Title: Drosophila melanogaster Protein FAM98B (Dmel\CG5913)

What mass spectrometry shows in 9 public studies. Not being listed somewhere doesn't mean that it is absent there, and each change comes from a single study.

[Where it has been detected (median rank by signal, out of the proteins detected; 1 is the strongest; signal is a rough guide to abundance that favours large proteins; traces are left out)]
  testis — #1100 of 5700 (1 study)
  embryo — #1000 of 1600 (1 study)
  S2R+ cells — #2000 of 4200 (1 study)
  prepupa — #2600 of 6900 (1 study)
  larva — #2400 of 5100 (2 studies, 2000 to 2900)

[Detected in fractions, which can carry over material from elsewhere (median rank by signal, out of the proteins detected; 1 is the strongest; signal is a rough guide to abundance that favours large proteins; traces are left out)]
  L2-4 cells, chromatin — #470 of 3400 (1 study)
  embryo, nucleus — #870 of 3600 (1 study)
  S2 cells, lipid droplets — #970 of 4100 (1 study)

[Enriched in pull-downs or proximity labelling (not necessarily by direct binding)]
  NTAP-Ph pull-down vs mock pull-down [anti-protein A pull-downs from cryo-milled Drosophila melanogaster embryos]: 2.5x (n=3)